# Rattus norvegicus Klhdc2 – Kelch domain-containing protein 2 [Q3KRE6]

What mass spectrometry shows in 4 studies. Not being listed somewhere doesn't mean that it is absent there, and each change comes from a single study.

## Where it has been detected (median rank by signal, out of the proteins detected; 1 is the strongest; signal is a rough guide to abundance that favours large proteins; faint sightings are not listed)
cultured neuronal cells  rank 3800 of 6300 (1 study)
INS-1E cells  rank 4900 of 10000 (1 study)
heart primordium  rank 4600 of 7200 (1 study)
primitive heart tube  rank 4800 of 7100 (1 study)

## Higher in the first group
3 days of differentiation vs undifferentiated myoblasts [membrane-enriched fraction of rat L6 myoblast cell line differentiated into myotubes]: 1.3× (n=3)
7-day myotubes vs undifferentiated myoblasts [membrane-enriched fraction of rat L6 myoblast cell line differentiated into myotubes]: 1.3× (n=3)